Title: PC 16:1_14:0

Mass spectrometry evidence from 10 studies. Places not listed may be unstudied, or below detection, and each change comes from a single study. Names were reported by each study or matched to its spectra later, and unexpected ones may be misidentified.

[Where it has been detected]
blood plasma (Homo sapiens) [2 studies]
skeletal muscle (Danio rerio) [1 study]
bone (Homo sapiens) [1 study]
A375 cells (Homo sapiens) [1 study]
U2OS cells (Homo sapiens) [1 study]
MIA PaCa-2 cells (Homo sapiens) [1 study]
RCC4 cells (Homo sapiens) [1 study]
dorsolateral prefrontal cortex (Homo sapiens) [1 study]
adipocyte spheroids (Homo sapiens) [1 study]

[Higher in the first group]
skeletonised bone after 219-872 days outdoors vs fresh bone before placement — anterior midshaft tibial cortical bone of human female body donors — 100x (n=4)

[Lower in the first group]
dimerizer (24 h) vs untreated — human U2OS osteosarcoma cells expressing Dmr-PERK — 1.7x (n=3)